## Glycine max LOC100797019 (Phospho-2-dehydro-3-deoxyheptonate aldolase)

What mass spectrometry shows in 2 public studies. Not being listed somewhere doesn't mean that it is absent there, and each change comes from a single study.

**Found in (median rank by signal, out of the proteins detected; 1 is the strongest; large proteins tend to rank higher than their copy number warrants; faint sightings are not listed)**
- root | no. 860 of 5500 (1 study)
- leaf | no. 1100 of 7200 (1 study)

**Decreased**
- roots including hypocotyl of 4-day-old soybean seedlings, cultivar Enrei | flooding (2 days) vs non-flooded, in wild type | 1.5× (n=3)